Beta-1,4-galactosyltransferase 7 (B4galt7), Mus musculus [Q8R087]

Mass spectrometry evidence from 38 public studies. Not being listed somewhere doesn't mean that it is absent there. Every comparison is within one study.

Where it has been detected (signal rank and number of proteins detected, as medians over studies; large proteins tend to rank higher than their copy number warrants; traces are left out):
- immortalized bone marrow-derived macrophages — no. 3000 of 4900 (1 study)
- cortical neurons — no. 4000 of 8600 (1 study)
- cultured microglia — no. 3900 of 7000 (1 study)
- testis — no. 4000 of 7200 (1 study)
- preosteoclasts — no. 3500 of 5600 (1 study)
- MIN6 cells — no. 4400 of 8300 (1 study)
- Th17 cells — no. 3800 of 6000 (1 study)
- mast cells — no. 4100 of 6600 (1 study)
- spinal cord macrophages — no. 4700 of 8400 (1 study)
- BV-2 cells — no. 4700 of 8100 (1 study)
- bone marrow-derived macrophages — no. 4200 of 6300 (5 studies, 3500 to 4300)
- C2C12 cells — no. 4100 of 6100 (2 studies, 3300 to 5000)
- embryonic fibroblasts — no. 4600 of 7300 (4 studies, 2800 to 5300)
- kidney glomerulus — no. 5000 of 8800 (1 study)
- podocytes — no. 4700 of 7400 (1 study)
- CD8+ T cells — no. 4600 of 7100 (2 studies, 4200 to 5100)
- NIH-3T3 cells — no. 4600 of 6800 (1 study)
- microglia — no. 5000 of 7400 (1 study)
- IMG microglial cells — no. 5500 of 8100 (1 study)
- lung — no. 6300 of 9700 (1 study)

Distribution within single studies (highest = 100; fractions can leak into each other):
- cultured microglia 100, BV-2 cells 61, microglia 5
- fractions of neural stem cells: nucleus 100, whole 19
- fractions of 4T1 cells: motile vesicles 100, 2800 g pellet 42, blebbisomes 38, large extracellular vesicles 15, down to small extracellular vesicles 15

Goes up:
- LPS and IL-4 (24 h) vs naive — CD19+ B cells sorted from lymph nodes of adult C57BL/6 mice — 2-fold (n=3)
- anti-IgM + anti-CD40 + IL-4 (40 h) vs naive — B cells purified from lymph nodes of adult C57BL/6 mice — 2.5-fold (n=3)
- Compound 27 Elovl1 inhibitor (7 days) vs vehicle — membrane fraction of bone marrow cells from INR leukemic mice co-cultured with bone marrow endothelial cells — 1.9-fold (n=3)
- Elp3 knockout vs control, both with 50 nM rapamycin — mouse EPP2 pancreatic cancer cells with doxycycline-induced Cas9 — 1.6-fold (n=5)
- 6-AN/Cys@ZIF-8 (24 h) vs untreated — mouse Hepa1-6 hepatoma cells — 2.3-fold (n=4)
- high-fat diet vs control diet — subcutaneous white adipose tissue of adult male C57BL/6 mice — 2.2-fold (n=6)
- hypoxia vs normoxia, wild type — murine T cells — 1.5-fold (n=4)
- high-fat diet vs control diet — visceral white adipose tissue of adult male C57BL/6 mice — 2-fold (n=6)
- high-fat diet in low responders vs control diet — visceral white adipose tissue of adult male C57BL/6 mice — 2-fold (n=6)

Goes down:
- activated vs naive — primary B cells from mouse lymph nodes — quantified only in Naive (n=3)
- FOXK1 overexpression vs empty vector, both activated with CD3/CD28 for 24 h — primary CD4+ T cells from mice transduced with a Foxk1 vector vs primary CD4+ T cells from mice transduced with an empty vector — 1.7-fold (n=4)
- day 3 vs day 0 of reprogramming, CYLD-deficient — mouse embryonic fibroblasts and early iPSC colonies during reprogramming with Yamanaka factors — 2.7-fold (n=3)
- Tmed6 knockdown vs control — mouse MIN6 pancreatic beta-cells — 1.6-fold (n=4)

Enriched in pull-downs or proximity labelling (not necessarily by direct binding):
- hydroxylamine-treated vs no-hydroxylamine control, untreated cells — acyl-biotin exchange pull-downs from immortalized mouse bone marrow-derived macrophages — quantified only in untreated HA+ (n=3)
- hydroxylamine-treated vs no-hydroxylamine control, LPS-stimulated cells — acyl-biotin exchange pull-downs from immortalized mouse bone marrow-derived macrophages — quantified only in LPS HA+ (n=3)

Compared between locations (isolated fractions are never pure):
- MoVes vs small EVs — extracellular vesicles from mouse 4T1 breast cancer cells — 7.4-fold higher (n=3)
- MoVes vs large EVs — extracellular vesicles from mouse 4T1 breast cancer cells — 5.5-fold higher (n=3)
- nucleus vs whole cell input — mouse neural stem cells — 4.4-fold higher (n=4)